FCGRT – IgG receptor FcRn large subunit p51 in Bos taurus

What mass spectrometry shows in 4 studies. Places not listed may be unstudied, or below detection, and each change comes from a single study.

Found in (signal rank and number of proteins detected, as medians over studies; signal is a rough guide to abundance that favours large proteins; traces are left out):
- testis: no. 2700 of 4400 (1 study)
- anterior pituitary: no. 2500 of 3800 (1 study)
- arcuate nucleus: no. 2900 of 4300 (1 study)
- kidney: no. 3300 of 5200 (1 study)